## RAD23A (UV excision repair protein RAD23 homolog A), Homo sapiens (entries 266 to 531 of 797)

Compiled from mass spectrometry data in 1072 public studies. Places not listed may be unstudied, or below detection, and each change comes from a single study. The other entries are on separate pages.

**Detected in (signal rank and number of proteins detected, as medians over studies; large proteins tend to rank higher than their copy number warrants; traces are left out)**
breast tumor; rank 1600 of 4500 (4 studies, 850 to 2100)
cerebellum; rank 1500 of 3800 (2 studies, 1400 to 1600)
keratinocytes; rank 1500 of 4000 (3 studies, 1300 to 1900)
LNCaP cells; rank 1900 of 6100 (6 studies, 980 to 2600)
SK-OV-3 cells; rank 1500 of 3900 (5 studies, 410 to 2800)
P12-ICHIKAWA cells; rank 1400 of 3300 (1 study)
LOUCY cells; rank 1500 of 3600 (1 study)
circulating osteoprogenitor cells; rank 1300 of 2900 (1 study)
left ventricle; rank 1700 of 4700 (4 studies, 970 to 3000)
RPE1 cells; rank 1500 of 3800 (4 studies, 1100 to 2500)
KBM-7 cells; rank 2200 of 7500 (1 study)
monocyte-derived mature dendritic cells; rank 1600 of 3900 (1 study)
monocyte-derived mature dendritic cells (Homo sapiens with Human alphaherpesvirus 2); rank 1600 of 3900 (1 study)
IMR-90 cells; rank 2200 of 7500 (1 study)
MRC-5 cells (Homo sapiens with Simian adenovirus Y25 with Severe acute respiratory syndrome coronavirus 2); rank 1900 of 5900 (1 study)
A549 cells (Homo sapiens with Simian adenovirus Y25 with Severe acute respiratory syndrome coronavirus 2); rank 2000 of 6400 (1 study)
MRC-5 cells; rank 1700 of 4700 (2 studies, 1600 to 1800)
T cells; rank 1500 of 3300 (6 studies, 890 to 2800)
ALL-SIL cells; rank 1400 of 3300 (1 study)
brain microvascular endothelial cells; rank 1800 of 4900 (5 studies, 1500 to 4800)
seminal vesicle; rank 1100 of 1800 (1 study)
transplanted colon organoids; rank 2100 of 6700 (1 study)
HCT116 cells; rank 1900 of 5400 (31 studies, middle half 1400 to 2300)
colorectal cancer organoids; rank 2000 of 6200 (1 study)
telencephalic organoids; rank 2000 of 5900 (1 study)
iPSC-derived neurons; rank 2100 of 6600 (3 studies, 1000 to 2400)
stem cell-derived cardiomyocyte aggregates; rank 1600 of 4000 (1 study)
acute myeloid leukemia cells; rank 1700 of 4300 (1 study)
iPSC-derived retinal pigment epithelium; rank 2200 of 7600 (1 study)
hepatocytes; rank 1700 of 4500 (5 studies, 1300 to 2700)
BT-549 cells; rank 2200 of 7000 (3 studies, 2000 to 2400)
Huh7 cells; rank 2200 of 7300 (10 studies, middle half 1800 to 2800)
OCI-AML5 cells; rank 2000 of 5900 (1 study)
skin fibroblasts; rank 1700 of 4300 (8 studies, middle half 1100 to 1800)
bone marrow leukemic blasts; rank 1200 of 2200 (1 study)
iPSC-derived midbrain dopaminergic neurons; rank 2100 of 6800 (2 studies, 1700 to 2500)
CCRF-CEM cells; rank 1600 of 3600 (1 study)
coronary artery smooth muscle cells; rank 1700 of 4000 (1 study)
carotid atherosclerotic plaque; rank 1700 of 4400 (1 study)
endometrium; rank 1600 of 4000 (1 study)
MelJuSo cells; rank 1900 of 5000 (2 studies, 1800 to 1900)
mature monocyte-derived dendritic cells (Homo sapiens with human herpesvirus 1); rank 1600 of 3800 (1 study)
Hep3B2.1-7 cells; rank 2100 of 6600 (1 study)
colon mucosa; rank 1500 of 3300 (3 studies, 1300 to 1900)
pericytes; rank 2100 of 6500 (1 study)
midbrain organoids; rank 1700 of 4400 (2 studies, 1300 to 2200)
adrenal gland; rank 2100 of 6300 (3 studies, 1700 to 3200)
bone marrow plasma cells; rank 1900 of 4900 (2 studies, 1000 to 2700)
substantia nigra; rank 1900 of 5000 (2 studies, 1800 to 2000)
MKL-1 cells (Homo sapiens with Merkel cell polyomavirus); rank 1700 of 3900 (1 study)
trophectoderm-like cells; rank 2500 of 8600 (1 study)
NCI-H660 cells; rank 2600 of 9500 (1 study)
HT-29 cells; rank 2300 of 7500 (5 studies, 540 to 3100)
prostate; rank 1800 of 4700 (2 studies, 1700 to 1900)
jejunal mucosa; rank 2200 of 6400 (1 study)
fibroblasts (Homo sapiens with human cytomegalovirus); rank 2200 of 6600 (1 study)
HAP1 cells; rank 2300 of 7100 (10 studies, middle half 1500 to 3300)
PeTa cells; rank 1600 of 3700 (1 study)
A549 cells; rank 2200 of 6500 (24 studies, middle half 1500 to 3000)
lung; rank 1500 of 3000 (8 studies, middle half 1200 to 1800)
Mono-Mac-6 cells; rank 2100 of 6000 (1 study)
bronchial epithelial cells (Homo sapiens with Severe acute respiratory syndrome coronavirus 2); rank 2000 of 5400 (1 study)
cervical squamous cell carcinoma cells; rank 2200 of 6300 (1 study)
brown adipocytes; rank 1500 of 3100 (1 study)
LNCaP AI cells; rank 2200 of 6700 (1 study)
urothelial cells; rank 2300 of 7500 (1 study)
DLD-1 cells; rank 2000 of 5600 (6 studies, 790 to 3100)
HEK293T cells; rank 2100 of 5800 (33 studies, middle half 1400 to 2500)
colon; rank 1800 of 4400 (5 studies, 1000 to 2800)
PANC-1 and stellate cell co-culture; rank 1200 of 2000 (1 study)
SCC13 cells; rank 1800 of 4400 (1 study)
paraganglioma; rank 1600 of 3500 (1 study)
neural stem cells; rank 2500 of 8400 (2 studies, 1600 to 3400)
bronchial epithelial cells (Homo sapiens with Severe acute respiratory syndrome-related coronavirus); rank 2000 of 5400 (1 study)
HFFF2 cells (Homo sapiens with Human betaherpesvirus 5); rank 2300 of 6800 (1 study)
coronary artery endothelial cells; rank 1900 of 4800 (1 study)
neural progenitor cells; rank 2300 of 7300 (3 studies, 1900 to 4200)
neutrophils; rank 1600 of 3200 (3 studies, 1600 to 2300)
NCI-H838 cells; rank 1500 of 3100 (1 study)
ABC-1 cells; rank 1600 of 3300 (1 study)
lung adenocarcinoma cells; rank 2300 of 7100 (2 studies, 1400 to 3300)
aortic valve; rank 1700 of 3800 (1 study)
Ewing sarcoma xenograft tumors (Homo sapiens with Mus musculus); rank 2100 of 5600 (1 study)
mitral valve; rank 1500 of 3000 (1 study)
MCF7 and T47D cells; rank 2400 of 7400 (1 study)
iPS cells; rank 1800 of 4300 (3 studies, 630 to 2000)
pancreatic tumor; rank 2500 of 8200 (2 studies, 1800 to 3300)
heart; rank 1600 of 3500 (4 studies, 640 to 1900)
adipose-derived stem cells; rank 1500 of 3100 (1 study)
SNU-423 cells; rank 2200 of 6600 (1 study)
MDA-MB-231 cells; rank 1900 of 4600 (32 studies, middle half 1500 to 2200)
RKO cells; rank 2200 of 6500 (6 studies, 940 to 2900)
jejunal enteroids; rank 2300 of 6700 (1 study)
thyroid gland; rank 1800 of 4100 (2 studies, 1600 to 2000)
Burkitt lymphoma tumor; rank 1900 of 4900 (1 study)
regulatory T cells; rank 1600 of 3100 (1 study)
A431 cells; rank 2200 of 6200 (4 studies, 900 to 5000)
HT-1080 cells; rank 1900 of 4600 (4 studies, 1600 to 3100)
urothelial cells (Homo sapiens with BK polyomavirus); rank 2400 of 7500 (1 study)
skin; rank 1700 of 3700 (7 studies, 900 to 2100)
U251 cells; rank 2100 of 5400 (3 studies, 1000 to 2400)
CD8+ CAR-T cells; rank 2300 of 6400 (1 study)
OECM-1 cells; rank 2300 of 6700 (1 study)
ML-2 cells; rank 2200 of 5800 (1 study)
UPMM2 cells; rank 1500 of 3000 (1 study)
PEER cells; rank 1600 of 3400 (1 study)
stem cell-derived islets; rank 1900 of 4700 (1 study)
pancreatic tumor epithelium; rank 1600 of 3200 (1 study)
temporal cortex; rank 2000 of 4800 (2 studies, 1700 to 2200)
cerebral organoids; rank 2500 of 7500 (3 studies, 840 to 2600)
thyroid; rank 1300 of 1900 (1 study)
OCI-AML2 cells; rank 2200 of 6100 (1 study)
KM12C cells; rank 2400 of 6800 (1 study)
temporal artery; rank 1900 of 4200 (1 study)
CD8+ T cell clones; rank 1500 of 2800 (1 study)
cholangiocytes; rank 2500 of 7500 (1 study)
conventional CD4+ T cells; rank 1600 of 3000 (1 study)
SET-2 cells; rank 2200 of 5900 (1 study)
Huh7 xenograft tumor (Homo sapiens with Mus musculus); rank 1900 of 4400 (1 study)
mature monocyte-derived dendritic cells (Homo sapiens with human herpesvirus 2); rank 1800 of 3800 (1 study)
HaCaT cells; rank 2500 of 7100 (4 studies, 730 to 3300)
MOLT-16 cells; rank 1700 of 3400 (1 study)
ARPE-19 cells; rank 2400 of 6600 (2 studies, 580 to 4200)
bile duct; rank 2000 of 4600 (1 study)
OCI-AML3 cells; rank 2100 of 5100 (2 studies, 1400 to 2700)
iPSC-derived cardiomyocytes; rank 2300 of 6100 (6 studies, 1600 to 2900)
blood platelets; rank 1600 of 3000 (2 studies, 1200 to 2000)
HPAC cells; rank 2300 of 6100 (1 study)
pancreatic cancer cells; rank 2500 of 7000 (2 studies, 1100 to 3900)
LS1034 cells; rank 2600 of 7900 (1 study)
Caki-2 cells; rank 1700 of 3300 (1 study)
H4 neuroglioma cells; rank 1700 of 3500 (1 study)
Huh7 cells (Homo sapiens with Dengue virus); rank 1300 of 1800 (1 study)
T47D cells; rank 1800 of 3800 (5 studies, 1300 to 2100)
MDA-MB-415 cells; rank 1900 of 4000 (1 study)
rectal cancer; rank 1900 of 4000 (1 study)
H441 cells; rank 2600 of 7700 (2 studies, 2400 to 2900)
KG-1a cells; rank 2300 of 6000 (1 study)
MOLT-4 cells; rank 2200 of 5600 (2 studies, 1600 to 2900)
prefrontal cortex; rank 2200 of 5100 (2 studies, 900 to 3400)
OE33 cells; rank 2200 of 5500 (1 study)
SiHa cells (Homo sapiens with Human papillomavirus type 16); rank 1900 of 3900 (1 study)
SNU-C5 cells (Homo sapiens with Escherichia coli); rank 2900 of 9100 (1 study)
meninges; rank 1500 of 2400 (1 study)
hepatocyte spheroids; rank 1800 of 3700 (1 study)
lentoid bodies; rank 2800 of 8700 (1 study)
AML cells; rank 2300 of 5800 (4 studies, 1200 to 2800)
HFF-1 cells; rank 2200 of 5400 (3 studies, 680 to 2300)
A549 cells (Homo sapiens with Influenza A virus); rank 2600 of 7100 (4 studies, 1300 to 3500)
Calu-3 cells; rank 2600 of 7400 (2 studies, 1400 to 3900)
pancreatic stroma; rank 2200 of 5300 (1 study)
bronchial epithelial cells; rank 2100 of 4600 (2 studies, 2000 to 2200)
A673 cells; rank 2400 of 5900 (2 studies, 1400 to 3300)
UPMM3 cells; rank 1700 of 3200 (1 study)
HFF-1 cells (Homo sapiens with Human betaherpesvirus 5); rank 2200 of 5100 (1 study)
VL-17A cells; rank 2400 of 6100 (1 study)
kidney cortex; rank 2400 of 6200 (1 study)
liver; rank 2100 of 4800 (16 studies, middle half 1600 to 2400)
SKM-1 cells; rank 2400 of 6000 (1 study)
AML blasts; rank 2400 of 5800 (2 studies, 2200 to 2500)
induced neurons; rank 2600 of 6700 (4 studies, 260 to 4000)
hTERT-BJ-5ta fibroblasts; rank 1500 of 2300 (1 study)
pelvis bone marrow; rank 2300 of 5500 (1 study)
pancreatic neuroendocrine neoplasm; rank 2600 of 7000 (1 study)
SNU-C5 cells; rank 2800 of 8000 (1 study)
temporal lobe; rank 1900 of 3800 (1 study)
Capan-2 cells; rank 2200 of 4900 (1 study)
KARPAS-45 cells; rank 1800 of 3400 (1 study)
SK-N-SH cells; rank 1800 of 3300 (1 study)
OE19 cells; rank 1800 of 3200 (1 study)
induced regulatory T cells; rank 1900 of 3500 (1 study)
CD34+ bone marrow cells; rank 2000 of 4100 (1 study)
sperm; rank 2200 of 5000 (4 studies, 1300 to 3000)
CA1 region of hippocampus; rank 2300 of 5300 (1 study)
U1 cells (Homo sapiens with Human immunodeficiency virus 1); rank 2600 of 6400 (1 study)
kidney organoids; rank 2000 of 3800 (2 studies, 1600 to 2400)
ovary; rank 1900 of 3600 (2 studies, 1100 to 2800)
Kasumi-1 cells; rank 2300 of 5000 (2 studies, 1600 to 3000)
MEG-01 cells; rank 2700 of 7300 (2 studies, 1600 to 3800)
HepaRG cells; rank 1600 of 2400 (1 study)
blood neutrophils; rank 2100 of 4100 (5 studies, 1200 to 2900)
Panc 10.05 cells; rank 2400 of 5500 (1 study)
tumor pericytes; rank 2400 of 5600 (1 study)
TEX cells; rank 2600 of 6800 (1 study)
skull bone marrow; rank 2100 of 4300 (1 study)
EOL-1 cells; rank 2500 of 5900 (1 study)
frontal cortex; rank 2000 of 3900 (4 studies, 540 to 2400)
HSB-2 cells; rank 1900 of 3300 (1 study)
SK-N-SH cells (Homo sapiens with West Nile virus); rank 1800 of 3200 (1 study)
U2OS cells; rank 2500 of 6000 (14 studies, middle half 1400 to 3700)
gastric cancer cell lines; rank 2800 of 7500 (1 study)
BT-20 cells; rank 2500 of 6000 (2 studies, 1300 to 3700)
293T cells (Homo sapiens with Severe acute respiratory syndrome coronavirus 2); rank 2800 of 7600 (1 study)
LM2 cells; rank 2800 of 7400 (1 study)
MDA-MB-468 cells; rank 2400 of 5600 (5 studies, 940 to 2700)
HepAD38 cells; rank 2200 of 4400 (1 study)
cortical organoids; rank 2300 of 4900 (3 studies, 2100 to 3800)
cancer-associated fibroblasts; rank 2700 of 6700 (2 studies, 2000 to 3300)
kidney tubulointerstitium; rank 2700 of 6800 (1 study)
cardiac organoids; rank 2400 of 5200 (2 studies, 1400 to 3300)
monocytes; rank 1800 of 3100 (2 studies, 1300 to 2300)
SK-N-SH cells (Homo sapiens with Japanese encephalitis virus); rank 1900 of 3200 (1 study)
293T cells; rank 2900 of 7600 (1 study)
renal proximal tubular epithelial cells; rank 2900 of 7500 (1 study)
myoblasts; rank 1700 of 2700 (2 studies, 1200 to 2200)
THP-1 cells (Homo sapiens with Mycobacterium marinum); rank 1800 of 3100 (1 study)
CD4+ CAR-T cells; rank 2400 of 5100 (1 study)
activated CD4+ T cells; rank 1900 of 3400 (1 study)
OMM2.3 cells; rank 1900 of 3300 (1 study)
peripheral blood leukemia cells; rank 2500 of 5600 (3 studies, 2400 to 3100)
Patu-T cells; rank 1700 of 2800 (1 study)
intestinal organoid monolayers (Homo sapiens with microbial community); rank 2600 of 6300 (1 study)
ECRF24 cells; rank 1900 of 3300 (1 study)
pheochromocytoma cells; rank 2000 of 3600 (1 study)
occipital artery; rank 2200 of 4200 (1 study)
DKFZ-BT40 cells; rank 2500 of 5600 (1 study)
HPNE cells; rank 2400 of 4900 (1 study)
SQ20B cells; rank 1900 of 3200 (1 study)
AGS cells; rank 2500 of 5300 (3 studies, 2200 to 2700)
uterine fluid; rank 1700 of 2400 (1 study)
astrocytes; rank 2100 of 4000 (2 studies, 1300 to 3000)
peripheral blood leukocytes; rank 2200 of 4100 (1 study)
renal proximal tubular epithelial cells (Homo sapiens with BK polyomavirus); rank 2900 of 7500 (1 study)
prostate tumor orthograft (Homo sapiens with Mus musculus); rank 1800 of 2700 (1 study)
mesenchymal stem cells; rank 2700 of 6300 (3 studies, 1900 to 3000)
intermediate monocytes; rank 2200 of 4100 (1 study)
UT-7 cells; rank 2600 of 5900 (1 study)
teratoma; rank 2000 of 3400 (1 study)
hepatic stellate cells; rank 2800 of 6400 (1 study)
PLB-985 cells; rank 2600 of 5900 (1 study)
colorectal tumor; rank 2400 of 5100 (4 studies, 1400 to 3500)
iPSC-derived neuronal cells; rank 3000 of 7600 (1 study)
skin-derived mast cells; rank 2200 of 4100 (1 study)
Ishikawa cells; rank 2500 of 5400 (2 studies, 1600 to 3500)
MDA-MB-231-LM2 cells; rank 2600 of 5600 (1 study)
dermal lymphatic endothelial cells; rank 2400 of 4600 (1 study)
U937 cells; rank 2700 of 5800 (5 studies, 2000 to 3100)
exocrine pancreas parenchyma; rank 2700 of 5900 (1 study)
luminal progenitor cells; rank 2700 of 5800 (1 study)
H1792 cells; rank 1900 of 2900 (1 study)
RS4;11 cells; rank 2700 of 5800 (1 study)
Caco-2 cells; rank 2700 of 6000 (4 studies, 880 to 4100)
frontal lobe; rank 1900 of 3000 (1 study)
PL-21 cells; rank 2700 of 5700 (1 study)
SIG-M5 cells; rank 2700 of 5800 (1 study)
esophagus; rank 2700 of 5900 (2 studies, 2600 to 2800)
pancreas; rank 2800 of 6200 (3 studies, 1700 to 3200)
A549 cells (Homo sapiens with Severe acute respiratory syndrome coronavirus 2); rank 2700 of 6000 (2 studies, 2300 to 3100)
SGBS preadipocytes; rank 1800 of 2600 (1 study)
Caki-1 cells; rank 1900 of 2800 (2 studies, 1500 to 2200)
DKFZ-BT66 cells; rank 2700 of 5700 (1 study)
medulla oblongata; rank 1900 of 2900 (1 study)
pluripotent stem cell-derived neurons; rank 2300 of 4100 (1 study)
glioma stem cells; rank 3300 of 8500 (2 studies, 1800 to 4700)
HepG2 cells; rank 2900 of 6700 (17 studies, middle half 1900 to 3600)
OCI cells; rank 1900 of 2900 (1 study)
A549-hACE2 cells (Homo sapiens with Severe acute respiratory syndrome coronavirus 2); rank 2900 of 6700 (1 study)
CD3+ T cells; rank 2000 of 3100 (1 study)
HFFF-TERT fibroblasts; rank 2900 of 6900 (2 studies, 2900 to 3000)
NT2-D1 cells; rank 2500 of 4800 (1 study)
NCI-H929 cells; rank 3300 of 8500 (1 study)
SW1463 cells; rank 3300 of 8600 (1 study)
KYSE-270 cells; rank 3300 of 8300 (1 study)
MM6 cells; rank 2800 of 5900 (1 study)
differentiated neural progenitor cells; rank 2800 of 5900 (1 study)
Panc-1 cells; rank 2800 of 6200 (6 studies, 500 to 4500)